== RPA14 DNA-directed RNA polymerase I subunit RPA14, Saccharomyces cerevisiae [P50106] ==

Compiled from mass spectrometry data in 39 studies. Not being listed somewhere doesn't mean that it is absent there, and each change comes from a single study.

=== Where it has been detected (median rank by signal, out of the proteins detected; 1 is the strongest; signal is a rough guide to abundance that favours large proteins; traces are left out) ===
* cultured cells [no. 1600 of 3700 (33 studies, middle half 1100 to 2000)]
* colonies [no. 1600 of 2500 (1 study)]

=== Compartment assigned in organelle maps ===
* nucleus [yeast cells]

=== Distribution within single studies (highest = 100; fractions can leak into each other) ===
* fractions of cultured cells: 24,000 g pellet 100, 78,000 g pellet 88, 12,000 g pellet 74, 6,000 g pellet 54, down to 1,000 g pellet 35

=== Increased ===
* 2 h recovery vs YPE growth, wild type, in Saccharomyces cerevisiae cells: 1.7x (n=3)
* desiccated and rehydrated soluble fraction vs total lysate, in clarified lysate of Saccharomyces cerevisiae BY4742 cells from log-phase culture: 1.5x (n=3)
* FAS2 promoter and 5' UTR swap vs wild type, in baker's yeast cells: 1.7x (n=4)
* prior heat shock vs no heat shock, 1 h glucose starvation, in haploid Saccharomyces cerevisiae cells grown in SCD medium: 2.1x (n=4)

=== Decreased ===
* tunicamycin (4 h) vs untreated, in wild-type Saccharomyces cerevisiae cells grown in SCD medium: 3x (n=4)
* tunicamycin (4 h) vs untreated, in rpn4 deletion cells, in wild-type Saccharomyces cerevisiae cells grown in SCD medium: 2.4x (n=4)
* Zeocin vs untreated, in wild-type cells, in chromatin fraction of alpha-factor G1-arrested Saccharomyces cerevisiae cells: 4.2x (n=3)
* 42 °C for 30 min vs 25 °C, Hsf1-depleted Msn2/4-deleted cells, in Saccharomyces cerevisiae anchor-away strain cells: 2.5x (n=3)
* ethanol vs glucose as carbon source, wild type, in Saccharomyces cerevisiae cells: quantified only in WT glucose (n=4)

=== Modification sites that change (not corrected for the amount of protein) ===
* S121 phosphorylation (P50106): rapamycin for 1 h vs untreated, in npr1 deletion cells, in Saccharomyces cerevisiae cells grown in synthetic dextrose complete medium: 2x higher (n=3)
* S121 phosphorylation (P50106): nocodazole mitotic arrest (90 min) vs early S-phase (30 min) after release from G1, in W303 Saccharomyces cerevisiae cells synchronized in G1 with alpha factor and released: 1.7x lower (n=3)
* S121 phosphorylation (P50106): 8 days of starvation vs exponential growth, both untreated, in Saccharomyces cerevisiae cells grown in SD medium: 1.9x higher (n=3)
* S121 phosphorylation (P50106): heat shock vs exponential growth, both untreated, in Saccharomyces cerevisiae cells grown in SD medium: 4.7x lower (n=3)
* S121 phosphorylation (P50106): nitrogen starvation vs exponential growth, wild type, in Saccharomyces cerevisiae wild-type cells grown in synthetic dextrose complete medium: 1.8x higher (n=6)